== Chromatin modification-related protein EAF1 (EAF1) in Saccharomyces cerevisiae [Q06337] ==

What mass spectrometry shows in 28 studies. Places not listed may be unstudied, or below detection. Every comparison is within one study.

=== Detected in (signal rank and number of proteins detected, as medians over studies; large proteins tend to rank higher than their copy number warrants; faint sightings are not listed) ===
- cultured cells — no. 2100 of 3900 (16 studies, middle half 1700 to 2400)

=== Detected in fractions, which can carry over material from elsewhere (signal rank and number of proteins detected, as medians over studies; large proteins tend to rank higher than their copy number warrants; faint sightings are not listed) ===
- cultured cells, chromatin — no. 370 of 4600 (1 study)
- cultured cells, nucleus — no. 490 of 3400 (1 study)

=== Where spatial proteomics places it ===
- nucleus — yeast cells

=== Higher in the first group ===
- Hsf1 depletion with Msn2/Msn4 deletion vs control strain, at 37 °C for 30 min [Saccharomyces cerevisiae anchor-away strain cells]: 2.1× (n=3)

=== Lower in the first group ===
- nitrogen limitation (C/N 30) vs carbon limitation [Saccharomyces cerevisiae chemostat cultures at dilution rate 0.2 per hour]: 1.3× (n=2)
- nitrogen limitation (C/N 50) vs carbon limitation [Saccharomyces cerevisiae chemostat cultures at dilution rate 0.2 per hour]: 1.4× (n=2)
- Zeocin vs untreated, in wild-type cells [chromatin fraction of alpha-factor G1-arrested Saccharomyces cerevisiae cells]: 1.4× (n=3)
- atg13 pho81 double deletion vs wild type, both under nitrogen starvation [Saccharomyces cerevisiae W303-derived yeast cells]: quantified only in WT N-starved (n=3)

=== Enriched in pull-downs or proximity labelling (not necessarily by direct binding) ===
- HA-PUB1 WT pull-down vs background control pull-down [anti-HA pull-downs from Saccharomyces cerevisiae cell lysates]: 25× (n=5)
- FLAG-tagged Jlp2 pull-down vs HA-tagged Jlp2 control [anti-FLAG pull-downs from Saccharomyces cerevisiae cells]: 6× (n=4)

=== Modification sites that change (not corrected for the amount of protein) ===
- S841 phosphorylation (Q06337): rapamycin for 1 h vs untreated, in npr1 deletion cells [Saccharomyces cerevisiae cells grown in synthetic dextrose complete medium]: 1.7× higher (n=3)
- S841 phosphorylation (Q06337): nitrogen starvation vs exponential growth, wild type [Saccharomyces cerevisiae wild-type cells grown in synthetic dextrose complete medium]: 2× higher (n=6)
- S951 phosphorylation (Q06337): nitrogen starvation vs exponential growth, wild type [Saccharomyces cerevisiae wild-type cells grown in synthetic dextrose complete medium]: 7.4× lower (n=6)
- S969 phosphorylation (Q06337): 8 days of starvation vs exponential growth, both untreated [Saccharomyces cerevisiae cells grown in SD medium]: 3.8× lower (n=3)
- S969 phosphorylation (Q06337): nitrogen starvation vs exponential growth, wild type [Saccharomyces cerevisiae wild-type cells grown in synthetic dextrose complete medium]: 2.2× higher (n=6)
- S969 phosphorylation (Q06337): starvation vs exponential growth [Saccharomyces cerevisiae BY4741 cells]: 3.7× lower (n=2)
- T94 phosphorylation (Q06337): nitrogen starvation vs exponential growth, wild type [Saccharomyces cerevisiae wild-type cells grown in synthetic dextrose complete medium]: 1.5× lower (n=6)
- T971 phosphorylation (Q06337): rapamycin for 1 h vs untreated, in npr1 deletion cells [Saccharomyces cerevisiae cells grown in synthetic dextrose complete medium]: 1.8× higher (n=3)
- T971 phosphorylation (Q06337): PKA inhibitor vs untreated, in exponential growth [Saccharomyces cerevisiae cells grown in SD medium]: 2.7× higher (n=3)